Oryza sativa Os01g0155400 (Os01g0155400 protein)

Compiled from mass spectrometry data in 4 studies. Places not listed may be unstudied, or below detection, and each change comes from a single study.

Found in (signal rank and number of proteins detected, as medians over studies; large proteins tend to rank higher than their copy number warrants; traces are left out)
  seed | no. 2800 of 6000 (1 study)
  seedling | no. 2800 of 4200 (1 study)
  leaf | no. 4900 of 7500 (3 studies, 1400 to 5300)

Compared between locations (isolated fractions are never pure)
  Oryza sativa; seed vs leaf: 2.3-fold higher (n=3)